# Caenorhabditis elegans gsa-1 G protein, Subunit Alpha [Q7KPV0]

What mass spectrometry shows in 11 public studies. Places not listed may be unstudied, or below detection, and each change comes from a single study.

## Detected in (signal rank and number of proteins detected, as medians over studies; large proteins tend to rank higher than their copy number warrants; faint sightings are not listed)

  whole body; no. 1200 of 5100 (3 studies, 1200 to 2000)
  young adult; no. 1600 of 5200 (2 studies, 1200 to 1900)
  whole organism; no. 2100 of 5300 (1 study)
  dauer larva; no. 2100 of 3100 (1 study)
  whole animal; no. 2700 of 5000 (3 studies, 2200 to 2700)

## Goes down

  added Sip1 vs no added chaperone, in soluble fraction of lysate from non-synchronized hsp-17 deletion Caenorhabditis elegans heated at 37 °C: 1.8-fold (n=4)
  daf-2(e1370) vs wild type, both at day 15 of adulthood, in whole adult C. elegans worms: 2-fold (n=4)

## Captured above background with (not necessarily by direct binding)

  Sip1 pull-down vs pre-immune serum control, at 20 °C, in antiserum co-immunoprecipitations from lysate of mixed-stage Caenorhabditis elegans worms: quantified only in Sip1 20 °C (n=3)
  Hsp16.2 pull-down vs pre-immune serum control, at 20 °C, in antiserum co-immunoprecipitations from lysate of mixed-stage Caenorhabditis elegans worms: quantified only in Hsp16.2 20 °C (n=3)